**Danio rerio grk7a (Rhodopsin kinase grk7a)**

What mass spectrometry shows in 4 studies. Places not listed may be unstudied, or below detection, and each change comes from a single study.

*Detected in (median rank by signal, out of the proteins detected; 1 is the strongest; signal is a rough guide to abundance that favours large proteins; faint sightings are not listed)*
• retina: no. 55 of 1300 (1 study)
• eye: no. 260 of 2700 (1 study)
• larva: no. 1300 of 6000 (1 study)
• embryo: no. 3600 of 7700 (1 study)

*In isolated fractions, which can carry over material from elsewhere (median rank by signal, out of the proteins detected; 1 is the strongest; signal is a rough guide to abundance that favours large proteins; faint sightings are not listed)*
• retina photoreceptors, outer segments: no. 58 of 1000 (1 study)

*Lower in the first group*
• bbs1 knockout vs wild type, in whole eyes of adult zebrafish: 15× (n=4)